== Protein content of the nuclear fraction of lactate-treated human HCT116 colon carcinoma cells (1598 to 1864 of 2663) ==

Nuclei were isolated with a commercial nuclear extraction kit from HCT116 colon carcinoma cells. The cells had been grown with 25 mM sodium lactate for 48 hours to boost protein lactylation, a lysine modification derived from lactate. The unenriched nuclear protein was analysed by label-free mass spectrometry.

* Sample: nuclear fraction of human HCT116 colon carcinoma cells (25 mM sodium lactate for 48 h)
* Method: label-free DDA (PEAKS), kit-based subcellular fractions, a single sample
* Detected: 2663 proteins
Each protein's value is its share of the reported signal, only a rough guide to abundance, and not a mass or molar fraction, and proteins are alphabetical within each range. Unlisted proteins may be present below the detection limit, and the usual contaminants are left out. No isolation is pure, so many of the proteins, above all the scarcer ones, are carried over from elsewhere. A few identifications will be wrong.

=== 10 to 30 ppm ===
ATP-binding cassette sub-family E member 1 (ABCE1) [P61221]: annotated in: cytoplasm and mitochondrion; Proteasomal ubiquitin receptor ADRM1 (ADRM1) [Q16186]: annotated in: cytoplasm and nucleus; Activator of 90 kDa heat shock protein ATPase homolog 1 (AHSA1) [O95433]: annotated in: cytoplasm and cytosol; Aminoacyl tRNA synthase complex-interacting multifunctional protein 1 (AIMP1) [Q12904]: annotated in: nucleus and cytoplasm; Dolichyl-phosphate beta-glucosyltransferase (ALG5) [Q9Y673]: annotated in: endoplasmic reticulum; Acidic leucine-rich nuclear phosphoprotein 32 family member B (ANP32B) [Q92688]: annotated in: nucleus and cytoplasm; Adipocyte plasma membrane-associated protein (APMAP) [Q9HDC9]: annotated in: membrane; Amphiregulin (AREG) [P15514]: annotated in: membrane; ADP-ribosylation factor-like protein 6-interacting protein 1 (ARL6IP1) [Q15041]: annotated in: endomembrane system and endoplasmic reticulum; ADP-ribosylation factor-like protein 8A (ARL8A) [Q96BM9]: annotated in: late endosome membrane and lysosome; ADP-ribosylation factor-like protein 8B (ARL8B) [Q9NVJ2]: annotated in: late endosome membrane and lysosome; Actin-related protein 2/3 complex subunit 3 (ARPC3) [O15145]: annotated in: cytoplasm and cytoskeleton; ATP synthase F(1) complex subunit epsilon, mitochondrial (ATP5F1E) [P56381]: annotated in: mitochondrion; V-type proton ATPase subunit d 1 (ATP6V0D1) [P61421]: annotated in: membrane and lysosome; V-type proton ATPase subunit B, brain isoform (ATP6V1B2) [P21281]: annotated in: apical cell membrane and melanosome; Methylglutaconyl-CoA hydratase, mitochondrial (AUH) [Q13825]: annotated in: mitochondrion; Baculoviral IAP repeat-containing protein 5 (BIRC5) [O15392]: annotated in: cytoplasm and nucleus; Polycomb complex protein BMI-1 (BMI1) [P35226]: annotated in: nucleus and cytoplasm; Peregrin (BRPF1) [P55201]: annotated in: nucleus and chromosome; Uncharacterized protein C19orf47 (C19orf47) [Q8N9M1]; Multifunctional protein CAD (CAD) [P27708]: annotated in: cytoplasm and nucleus; Calpain small subunit 1 (CAPNS1) [P04632]: annotated in: cytoplasm and cell membrane; Core-binding factor subunit beta (CBFB) [Q13951]: annotated in: nucleus; 3-oxoacyl-[acyl-carrier-protein] reductase (CBR4) [Q8N4T8]: annotated in: mitochondrion; CD59 glycoprotein (CD59) [P13987]: annotated in: cell membrane and secreted; Borealin (CDCA8) [Q53HL2]: annotated in: nucleus and nucleolus; Cyclin-dependent kinase 2-associated protein 1 (CDK2AP1) [O14519]: annotated in: nucleus and chromosome.
Centromere protein C (CENPC) [Q03188]: annotated in: nucleus and chromosome; Small ribosomal subunit protein mS37 (CHCHD1) [Q96BP2]: annotated in: mitochondrion and nucleus; Chromodomain-helicase-DNA-binding protein 7 (CHD7) [Q9P2D1]: annotated in: nucleus and nucleolus; Chitinase domain-containing protein 1 (CHID1) [Q9BWS9]: annotated in: secreted and lysosome; Charged multivesicular body protein 1a (CHMP1A) [Q9HD42]: annotated in: cytoplasm and endosome membrane; Catechol O-methyltransferase (COMT) [P21964]: annotated in: cytoplasm and cell membrane; Coatomer subunit beta' (COPB2) [P35606]: annotated in: cytoplasm and cytosol; Cytochrome c oxidase assembly protein COX20, mitochondrial (COX20) [Q5RI15]: annotated in: mitochondrion; Copine-2 (CPNE2) [Q96FN4]: annotated in: cytoplasm and nucleus; Cleavage stimulation factor subunit 2 tau variant (CSTF2T) [Q9H0L4]: annotated in: nucleus; Cathepsin D (CTSD) [P07339]: annotated in: lysosome and melanosome; Src substrate cortactin (CTTN) [Q14247]: annotated in: cytoplasm and cytoskeleton; Cullin-1 (CUL1) [Q13616]; Cullin-4A (CUL4A) [Q13619]; Cytoplasmic FMR1-interacting protein 1 (CYFIP1) [Q7L576]: annotated in: cytoplasm and perinuclear region; Probable ATP-dependent RNA helicase DHX35 (DHX35) [Q9H5Z1]; Pre-mRNA-splicing factor ATP-dependent RNA helicase PRP16 (DHX38) [Q92620]: annotated in: nucleus; DnaJ homolog subfamily C member 10 (DNAJC10) [Q8IXB1]: annotated in: endoplasmic reticulum; DnaJ homolog subfamily C member 17 (DNAJC17) [Q9NVM6]: annotated in: cytoplasm and nucleus; tRNA-dihydrouridine(20) synthase [NAD(P)+]-like (DUS2) [Q9NX74]: annotated in: cytoplasm and endoplasmic reticulum; Eukaryotic translation initiation factor 2A (EIF2A) [Q9BY44]; Eukaryotic translation initiation factor 3 subunit C (EIF3C) [Q99613]: annotated in: cytoplasm; Eukaryotic translation initiation factor 3 subunit C-like protein (EIF3CL) [B5ME19]: annotated in: cytoplasm; ETS-related transcription factor Elf-3 (ELF3) [P78545]: annotated in: cytoplasm and nucleus; Very long chain fatty acid elongase 1 (ELOVL1) [Q9BW60]: annotated in: endoplasmic reticulum; Extended synaptotagmin-2 (ESYT2) [A0FGR8]: annotated in: cell membrane and endoplasmic reticulum; Eukaryotic peptide chain release factor subunit 1 (ETF1) [P62495]: annotated in: cytoplasm.
Electron transfer flavoprotein subunit alpha, mitochondrial (ETFA) [P13804]: annotated in: mitochondrion; Electron transfer flavoprotein subunit beta (ETFB) [P38117]: annotated in: mitochondrion; Protein FAM32A (FAM32A) [Q9Y421]: annotated in: nucleus; Protein FAM83H (FAM83H) [Q6ZRV2]: annotated in: cytoplasm and cytoskeleton; Ferrochelatase, mitochondrial (FECH) [P22830]: annotated in: mitochondrion; Filamin-C (FLNC) [Q14315]: annotated in: cytoplasm and membrane; Fibronectin type III domain-containing protein 3B (FNDC3B) [Q53EP0]: annotated in: membrane; Fos-related antigen 1 (FOSL1) [P15407]: annotated in: nucleus; Fos-related antigen 2 (FOSL2) [P15408]: annotated in: nucleus; Forkhead box protein K2 (FOXK2) [Q01167]: annotated in: nucleus and cytoplasm; PDZ domain-containing protein GIPC1 (GIPC1) [O14908]: annotated in: cytoplasm and membrane; G patch domain-containing protein 1 (GPATCH1) [Q9BRR8]; G patch domain-containing protein 4 (GPATCH4) [Q5T3I0]; Glypican-4 (GPC4) [O75487]: annotated in: cell membrane and secreted; G-patch domain and KOW motifs-containing protein (GPKOW) [Q92917]: annotated in: nucleus; Transcription initiation factor IIB (GTF2B) [Q00403]: annotated in: nucleus and chromosome; General transcription factor IIH subunit 4 (GTF2H4) [Q92759]: annotated in: nucleus; General transcription factor 3C polypeptide 5 (GTF3C5) [Q9Y5Q8]: annotated in: nucleus; Translation factor GUF1, mitochondrial (GUF1) [Q8N442]: annotated in: mitochondrion; Hydroxysteroid dehydrogenase-like protein 2 (HSDL2) [Q6YN16]: annotated in: peroxisome and mitochondrion; Hydroxyacyl-thioester dehydratase type 2, mitochondrial (HTD2) [P86397]: annotated in: mitochondrion; Inner centromere protein (INCENP) [Q9NQS7]: annotated in: nucleus and chromosome; Integrator complex subunit 15 (INTS15) [Q96N11]: annotated in: nucleus and chromosome; Kinesin-like protein KIF22 (KIF22) [Q14807]: annotated in: nucleus and cytoplasm; Importin subunit alpha-5 (KPNA1) [P52294]: annotated in: cytoplasm and nucleus; Vesicular integral-membrane protein VIP36 (LMAN2) [Q12907]: annotated in: endoplasmic reticulum and Golgi; Lipase maturation factor 2 (LMF2) [Q9BU23]: annotated in: endoplasmic reticulum.
Large subunit GTPase 1 homolog (LSG1) [Q9H089]: annotated in: cytoplasm and endoplasmic reticulum; Transcription factor MafG (MAFG) [O15525]: annotated in: nucleus; m-AAA protease-interacting protein 1, mitochondrial (MAIP1) [Q8WWC4]: annotated in: mitochondrion; Methionine--tRNA ligase, cytoplasmic (MARS1) [P56192]: annotated in: cytoplasm and cytosol; Protein max (MAX) [P61244]: annotated in: nucleus and cell projection; Germinal-center associated nuclear protein (MCM3AP) [O60318]: annotated in: nucleus and nuclear pore complex; DNA replication licensing factor MCM5 (MCM5) [P33992]: annotated in: nucleus and chromosome; Mediator of RNA polymerase II transcription subunit 13 (MED13) [Q9UHV7]: annotated in: nucleus; Mediator of RNA polymerase II transcription subunit 16 (MED16) [Q9Y2X0]: annotated in: nucleus; Mediator of RNA polymerase II transcription subunit 29 (MED29) [Q9NX70]: annotated in: nucleus; Mediator of RNA polymerase II transcription subunit 4 (MED4) [Q9NPJ6]: annotated in: nucleus; Menin (MEN1) [O00255]: annotated in: nucleus; Calcium uptake protein 1, mitochondrial (MICU1) [Q9BPX6]: annotated in: mitochondrion; Myeloid leukemia factor 2 (MLF2) [Q15773]: annotated in: cytoplasm and nucleus; Large ribosomal subunit protein uL14m (MRPL14) [Q6P1L8]: annotated in: mitochondrion; Large ribosomal subunit protein mL38 (MRPL38) [Q96DV4]: annotated in: mitochondrion; Small ribosomal subunit protein mS34 (MRPS34) [P82930]: annotated in: mitochondrion; Cytochrome c oxidase subunit 1 (MT-CO1) [P00395]: annotated in: mitochondrion; NADH-ubiquinone oxidoreductase chain 1 (MT-ND1) [P03886]: annotated in: mitochondrion; Metastasis-associated protein MTA3 (MTA3) [Q9BTC8]: annotated in: nucleus and cytoplasm; Monofunctional C1-tetrahydrofolate synthase, mitochondrial (MTHFD1L) [Q6UB35]: annotated in: mitochondrion; Major vault protein (MVP) [Q14764]: annotated in: cytoplasm and nucleus; Myeloid-associated differentiation marker (MYADM) [Q96S97]: annotated in: membrane; Unconventional myosin-Ie (MYO1E) [Q12965]: annotated in: cytoplasm and cytoskeleton; NF-kappa-B-activating protein (NKAP) [Q8N5F7]: annotated in: nucleus; NK-tumor recognition protein (NKTR) [P30414]: annotated in: cell membrane; Nicotinamide/nicotinic acid mononucleotide adenylyltransferase 1 (NMNAT1) [Q9HAN9]: annotated in: nucleus.
Nuclear protein localization protein 4 homolog (NPLOC4) [Q8TAT6]: annotated in: cytoplasm and cytosol; Nuclear receptor subfamily 2 group F member 6 (NR2F6) [P10588]: annotated in: nucleus; Nuclear respiratory factor 1 (NRF1) [Q16656]: annotated in: nucleus; Non-structural maintenance of chromosomes element 1 homolog (NSMCE1) [Q8WV22]: annotated in: nucleus and chromosome; 5-cytosine rRNA methyltransferase NSUN4 (NSUN4) [Q96CB9]: annotated in: mitochondrion; NTF2-related export protein 1 (NXT1) [Q9UKK6]: annotated in: nucleus and cytoplasm; One cut domain family member 3 (ONECUT3) [O60422]: annotated in: nucleus; Origin recognition complex subunit 4 (ORC4) [O43929]: annotated in: nucleus; Mitochondrial import inner membrane translocase subunit TIM16 (PAM16) [Q9Y3D7]: annotated in: mitochondrion; Choline-phosphate cytidylyltransferase A (PCYT1A) [P49585]: annotated in: cytoplasm and cytosol; Programmed cell death 6-interacting protein (PDCD6IP) [Q8WUM4]: annotated in: cytoplasm and cytosol; Peflin (PEF1) [Q9UBV8]: annotated in: cytoplasm and endoplasmic reticulum; Peroxisomal biogenesis factor 3 (PEX3) [P56589]: annotated in: peroxisome; PHD finger protein 1 (PHF1) [O43189]: annotated in: nucleus and cytoplasm; PHD finger protein 10 (PHF10) [Q8WUB8]: annotated in: nucleus; PHD finger protein 3 (PHF3) [Q92576]; GPI-anchor transamidase component PIGU (PIGU) [Q9H490]: annotated in: endoplasmic reticulum; Presequence protease, mitochondrial (PITRM1) [Q5JRX3]: annotated in: mitochondrion; Multifunctional procollagen lysine hydroxylase and glycosyltransferase LH3 (PLOD3) [O60568]: annotated in: rough endoplasmic reticulum and endoplasmic reticulum; Arginine/serine-rich protein PNISR (PNISR) [Q8TF01]: annotated in: nucleus; DNA polymerase epsilon catalytic subunit A (POLE) [Q07864]: annotated in: nucleus; DNA-directed RNA polymerases I, II, and III subunit RPABC4 (POLR2K) [P53803]: annotated in: nucleus and nucleolus; Nuclear envelope pore membrane protein POM 121 (POM121) [Q96HA1]: annotated in: nucleus and nuclear pore complex; Nuclear envelope pore membrane protein POM 121C (POM121C) [A8CG34]: annotated in: nucleus and nuclear pore complex; 26S proteasome regulatory subunit 4 (PSMC1) [P62191]: annotated in: cytoplasm and nucleus; 26S proteasome regulatory subunit 6B (PSMC4) [P43686]: annotated in: cytoplasm and nucleus; 26S proteasome regulatory subunit 8 (PSMC5) [P62195]: annotated in: cytoplasm and nucleus.
26S proteasome non-ATPase regulatory subunit 1 (PSMD1) [Q99460]; 26S proteasome non-ATPase regulatory subunit 11 (PSMD11) [O00231]: annotated in: nucleus and cytoplasm; 26S proteasome non-ATPase regulatory subunit 14 (PSMD14) [O00487]; 26S proteasome non-ATPase regulatory subunit 3 (PSMD3) [O43242]; 26S proteasome non-ATPase regulatory subunit 6 (PSMD6) [Q15008]; Phosphatidylserine synthase 1 (PTDSS1) [P48651]: annotated in: endoplasmic reticulum; Protein tyrosine phosphatase type IVA 1 (PTP4A1) [Q93096]: annotated in: cell membrane and early endosome; Pumilio homolog 2 (PUM2) [Q8TB72]: annotated in: cytoplasm and cytoplasmic granule; Ras-related protein Rab-21 (RAB21) [Q9UL25]: annotated in: endoplasmic reticulum and Golgi; Ras-related protein Rab-2A (RAB2A) [P61019]: annotated in: endoplasmic reticulum and melanosome; Ras-related protein Rab-8A (RAB8A) [P61006]: annotated in: cell membrane and Golgi; Ran GTPase-activating protein 1 (RANGAP1) [P46060]: annotated in: cytoplasm and nucleus; RNA-binding protein 4B (RBM4B) [Q9BQ04]: annotated in: nucleus and nucleolus; RNA-binding motif, single-stranded-interacting protein 1 (RBMS1) [P29558]: annotated in: nucleus; RNA-binding motif protein, X-linked 2 (RBMX2) [Q9Y388]: annotated in: nucleus; RNA exonuclease 4 (REXO4) [Q9GZR2]: annotated in: nucleus and nucleolus; Transcription factor RFX3 (RFX3) [P48380]: annotated in: nucleus; 2-iminobutanoate/2-iminopropanoate deaminase (RIDA) [P52758]: annotated in: cytoplasm and nucleus; Telomere-associated protein RIF1 (RIF1) [Q5UIP0]: annotated in: nucleus and chromosome; Ribosomal oxygenase 2 (RIOX2) [Q8IUF8]: annotated in: nucleus and nucleolus; E3 ubiquitin-protein ligase RING2 (RNF2) [Q99496]: annotated in: nucleus and cytoplasm; Ribonuclease inhibitor (RNH1) [P13489]: annotated in: cytoplasm and nucleus; Ribonuclease P protein subunit p40 (RPP40) [O75818]: annotated in: nucleus and nucleolus; Small ribosomal subunit protein uS14 (RPS29) [P62273]: annotated in: cytoplasm and cytosol; Arginine/serine-rich coiled-coil protein 2 (RSRC2) [Q7L4I2]; Stearoyl-CoA desaturase 5 (SCD5) [Q86SK9]: annotated in: endoplasmic reticulum; Protein SCO2 homolog, mitochondrial (SCO2) [O43819]: annotated in: mitochondrion.
Sterol carrier protein 2 (SCP2) [P22307]: annotated in: peroxisome and cytoplasm; Syndecan-4 (SDC4) [P31431]: annotated in: membrane and secreted; Vesicle-trafficking protein SEC22b (SEC22B) [O75396]: annotated in: endoplasmic reticulum and Golgi; Leucine-rich repeat protein SHOC-2 (SHOC2) [Q9UQ13]: annotated in: cytoplasm and nucleus; SIN3-HDAC complex-associated factor (SINHCAF) [Q9NP50]: annotated in: nucleus; Superoxide dismutase [Cu-Zn] (SOD1) [P00441]: annotated in: cytoplasm and nucleus; Nuclear autoantigen Sp-100 (SP100) [P23497]: annotated in: nucleus and pml body; Sulfide:quinone oxidoreductase, mitochondrial (SQOR) [Q9Y6N5]: annotated in: mitochondrion; Helicase SRCAP (SRCAP) [Q6ZRS2]: annotated in: nucleus; Signal recognition particle subunit SRP54 (SRP54) [P61011]: annotated in: nucleus and cytoplasm; Serine/threonine-protein kinase 11-interacting protein (STK11IP) [Q8N1F8]: annotated in: cytoplasm; Small ubiquitin-related modifier 2 (SUMO2) [P61956]: annotated in: nucleus and pml body; Small ubiquitin-related modifier 3 (SUMO3) [P55854]: annotated in: cytoplasm and nucleus; Histone-lysine N-methyltransferase SUV39H2 (SUV39H2) [Q9H5I1]: annotated in: nucleus and chromosome; Transcription initiation factor TFIID subunit 9 (TAF9) [Q16594]: annotated in: nucleus; Mitochondrial import inner membrane translocase subunit TIM50 (TIMM50) [Q3ZCQ8]: annotated in: mitochondrion and nucleus; Talin-1 (TLN1) [Q9Y490]: annotated in: cell projection and ruffle membrane; Translation machinery-associated protein 7 (TMA7) [Q9Y2S6]; Transmembrane emp24 domain-containing protein 4 (TMED4) [Q7Z7H5]: annotated in: endoplasmic reticulum; Transmembrane protein 126A (TMEM126A) [Q9H061]: annotated in: mitochondrion; Transmembrane protein 205 (TMEM205) [Q6UW68]: annotated in: membrane; Protein O-mannosyl-transferase TMTC3 (TMTC3) [Q6ZXV5]: annotated in: membrane and endoplasmic reticulum; Transportin-1 (TNPO1) [Q92973]: annotated in: cytoplasm and nucleus; Mitochondrial import receptor subunit TOM34 (TOMM34) [Q15785]: annotated in: cytoplasm and mitochondrion; TOX high mobility group box family member 4 (TOX4) [O94842]: annotated in: nucleus and chromosome; Tubulin alpha-4A chain (TUBA4A) [P68366]: annotated in: cytoplasm and cytoskeleton; Tubulin beta-3 chain (TUBB3) [Q13509]: annotated in: cytoplasm and cytoskeleton.
Tubulin beta-4A chain (TUBB4A) [P04350]: annotated in: cytoplasm and cytoskeleton; Tubulin beta-6 chain (TUBB6) [Q9BUF5]: annotated in: cytoplasm and cytoskeleton; Ubiquitin-like protein 5 (UBL5) [Q9BZL1]: annotated in: cytoplasm and nucleus; Regulator of nonsense transcripts 1 (UPF1) [Q92900]: annotated in: cytoplasm and p-body; Ubiquinol-cytochrome c reductase complex assembly factor 1 (UQCC1) [Q9NVA1]: annotated in: mitochondrion and cytoplasmic vesicle; Ubiquinol-cytochrome c reductase complex assembly factor 2 (UQCC2) [Q9BRT2]: annotated in: mitochondrion; Vascular endothelial zinc finger 1 (VEZF1) [Q14119]: annotated in: nucleus; Vacuolar protein sorting-associated protein VTA1 homolog (VTA1) [Q9NP79]: annotated in: cytoplasm and endosome membrane; Tyrosine--tRNA ligase, cytoplasmic (YARS1) [P54577]: annotated in: cytoplasm and nucleus; ATP-dependent zinc metalloprotease YME1L1 (YME1L1) [Q96TA2]: annotated in: mitochondrion; Zinc finger protein 800 (ZNF800) [Q2TB10]: annotated in: nucleus; Zinc finger protein 830 (ZNF830) [Q96NB3]: annotated in: nucleus and chromosome; Zinc finger Ran-binding domain-containing protein 2 (ZRANB2) [O95218]: annotated in: nucleus.

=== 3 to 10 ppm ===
ADP-ribosylation factor 4 (ARF4) [P18085]: annotated in: Golgi and membrane; Cyclic AMP-dependent transcription factor ATF-2 (ATF2) [P15336]: annotated in: nucleus and cytoplasm; V-type proton ATPase catalytic subunit A (ATP6V1A) [P38606]: annotated in: cytoplasm and cytosol; Lipid droplet-regulating VLDL assembly factor AUP1 (AUP1) [Q9Y679]: annotated in: endoplasmic reticulum and lipid droplet; BRCA2 and CDKN1A-interacting protein (BCCIP) [Q9P287]: annotated in: nucleus and cytoplasm; UPF0688 protein C1orf174 (C1orf174) [Q8IYL3]: annotated in: nucleus; Phosphatidate cytidylyltransferase 2 (CDS2) [O95674]: annotated in: endoplasmic reticulum; Copper homeostasis protein cutC homolog (CUTC) [Q9NTM9]: annotated in: cytoplasm and nucleus; ATP-dependent RNA helicase DDX19A (DDX19A) [Q9NUU7]: annotated in: cytoplasm and nucleus; Derlin-1 (DERL1) [Q9BUN8]: annotated in: endoplasmic reticulum; Exosome complex exonuclease RRP44 (DIS3) [Q9Y2L1]: annotated in: cytoplasm and nucleus; 3-beta-hydroxysteroid-Delta(8),Delta(7)-isomerase (EBP) [Q15125]: annotated in: endoplasmic reticulum and nucleus; Eukaryotic translation elongation factor 1 epsilon-1 (EEF1E1) [O43324]: annotated in: cytoplasm and cytosol; EH domain-containing protein 1 (EHD1) [Q9H4M9]: annotated in: recycling endosome membrane and early endosome membrane; ER membrane protein complex subunit 3 (EMC3) [Q9P0I2]: annotated in: endoplasmic reticulum; Protein phosphatase EYA3 (EYA3) [Q99504]: annotated in: cytoplasm and nucleus; FERM domain-containing protein 5 (FRMD5) [Q7Z6J6]: annotated in: membrane and cell junction; Glycine cleavage system H protein, mitochondrial (GCSH) [P23434]: annotated in: mitochondrion; G patch domain-containing protein 8 (GPATCH8) [Q9UKJ3]; Transcription initiation factor IIE subunit beta (GTF2E2) [P29084]: annotated in: nucleus.
HBS1-like protein (HBS1L) [Q9Y450]: annotated in: cytoplasm; Non-histone chromosomal protein HMG-17 (HMGN2) [P05204]: annotated in: nucleus and cytoplasm; Hippocalcin-like protein 1 (HPCAL1) [P37235]: annotated in: membrane; Importin-5 (IPO5) [O00410]: annotated in: cytoplasm and nucleus; Protein IWS1 homolog (IWS1) [Q96ST2]: annotated in: nucleus; Lysine-specific histone demethylase 2 (KDM1B) [Q8NB78]: annotated in: nucleus and chromosome; Histone-lysine N-methyltransferase 2A (KMT2A) [Q03164]: annotated in: nucleus; Laminin subunit alpha-5 (LAMA5) [O15230]: annotated in: secreted and extracellular space; Lysophospholipid acyltransferase LPCAT4 (LPCAT4) [Q643R3]: annotated in: endoplasmic reticulum; Methionine--tRNA ligase, mitochondrial (MARS2) [Q96GW9]: annotated in: mitochondrion; Mediator of RNA polymerase II transcription subunit 13-like (MED13L) [Q71F56]: annotated in: nucleus; Mediator of RNA polymerase II transcription subunit 20 (MED20) [Q9H944]: annotated in: nucleus; Mediator of RNA polymerase II transcription subunit 7 (MED7) [O43513]: annotated in: nucleus; Mediator of RNA polymerase II transcription subunit 8 (MED8) [Q96G25]: annotated in: nucleus; Mortality factor 4-like protein 2 (MORF4L2) [Q15014]: annotated in: nucleus; Helicase MOV-10 (MOV10) [Q9HCE1]: annotated in: cytoplasm and p-body; Small ribosomal subunit protein mS35 (MRPS35) [P82673]: annotated in: mitochondrion; NADH-ubiquinone oxidoreductase chain 4 (MT-ND4) [P03905]: annotated in: mitochondrion; NADH dehydrogenase [ubiquinone] 1 subunit C2 (NDUFC2) [O95298]: annotated in: mitochondrion; Nuclear factor 1 A-type (NFIA) [Q12857]: annotated in: nucleus.
Cysteine desulfurase (NFS1) [Q9Y697]: annotated in: mitochondrion and cytoplasm; COUP transcription factor 2 (NR2F2) [P24468]: annotated in: nucleus; Tudor-interacting repair regulator protein (NUDT16L1) [Q9BRJ7]: annotated in: nucleus; Pre-B-cell leukemia transcription factor-interacting protein 1 (PBXIP1) [Q96AQ6]: annotated in: cytoplasm and cytoskeleton; D-3-phosphoglycerate dehydrogenase (PHGDH) [O43175]; GPI-anchor transamidase (PIGK) [Q92643]: annotated in: endoplasmic reticulum; RING-type E3 ubiquitin-protein ligase PPIL2 (PPIL2) [Q13356]: annotated in: nucleus; Small ribosomal subunit protein mS39 (PTCD3) [Q96EY7]: annotated in: mitochondrion; Ras-related protein Ral-B (RALB) [P11234]: annotated in: cell membrane and midbody; Retinoblastoma-binding protein 5 (RBBP5) [Q15291]: annotated in: nucleus; RNA-binding protein 45 (RBM45) [Q8IUH3]: annotated in: cytoplasm and nucleus; Radixin (RDX) [P35241]: annotated in: cell membrane and cytoplasm; DNA-binding protein RFX5 (RFX5) [P48382]: annotated in: nucleus; Rho-related GTP-binding protein RhoF (RHOF) [Q9HBH0]: annotated in: cell membrane and cytoplasm; Long-chain fatty acid transport protein 4 (SLC27A4) [Q6P1M0]: annotated in: endoplasmic reticulum; Solute carrier family 35 member E1 (SLC35E1) [Q96K37]: annotated in: membrane; SWI/SNF-related matrix-associated actin-dependent regulator of chromatin subfamily D member 1 (SMARCD1) [Q96GM5]: annotated in: nucleus; Protein SSXT (SS18) [Q15532]: annotated in: nucleus; Transcription factor AP-4 (TFAP4) [Q01664]: annotated in: nucleus; Elongation factor Ts, mitochondrial (TSFM) [P43897]: annotated in: mitochondrion.
Ubiquitin-associated domain-containing protein 2 (UBAC2) [Q8NBM4]: annotated in: endoplasmic reticulum; Serine/threonine-protein kinase VRK2 (VRK2) [Q86Y07]: annotated in: cytoplasm and endoplasmic reticulum; Zinc finger and BTB domain-containing protein 7B (ZBTB7B) [O15156]: annotated in: nucleus; Cytoplasmic 60S subunit biogenesis factor ZNF622 (ZNF622) [Q969S3]: annotated in: cytoplasm and nucleus; Zinc finger protein 706 (ZNF706) [Q9Y5V0]: annotated in: cytoplasm and nucleus.